Klhl3, Kelch-like protein 3 in Mus musculus [E0CZ16]

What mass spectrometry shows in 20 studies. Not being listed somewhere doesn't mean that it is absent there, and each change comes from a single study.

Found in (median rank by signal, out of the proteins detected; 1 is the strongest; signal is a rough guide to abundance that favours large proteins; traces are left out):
primary neurons: no. 2200 of 9200 (1 study)
hippocampus: no. 3200 of 6500 (3 studies, 2000 to 4700)
striatum: no. 3900 of 7800 (3 studies, 3500 to 5400)
cerebral cortex: no. 4600 of 7700 (2 studies, 4500 to 4700)
brain: no. 4900 of 8000 (6 studies, 2000 to 6100)
prefrontal cortex: no. 4500 of 6400 (1 study)
thalamus: no. 5800 of 8800 (1 study)
blood progenitor cells: no. 5600 of 8300 (1 study)
cortical neurons: no. 5800 of 8600 (1 study)

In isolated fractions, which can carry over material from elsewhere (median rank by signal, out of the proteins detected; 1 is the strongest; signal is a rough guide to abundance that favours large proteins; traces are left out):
hippocampus, cytosol: no. 1400 of 7800 (1 study)
cerebral cortex, cytosol: no. 1600 of 8200 (1 study)
hippocampus, synaptosomes: no. 1900 of 8100 (1 study)
cerebral cortex, synaptosomes: no. 2000 of 8100 (1 study)

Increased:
in vitro polarised CD4+ T cells from spleen and lymph nodes of mice; HDAC1 knockout vs wild type, under classical Th2 polarisation: 2.4x (n=4)

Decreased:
hippocampus of 10-week-old male mice; CMTR1 conditional knockout (Emx1-Cre) vs wild type: 1.3x (n=4)

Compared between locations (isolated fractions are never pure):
Mus musculus; cerebellum vs frontal cortex: 1.8x lower (n=8)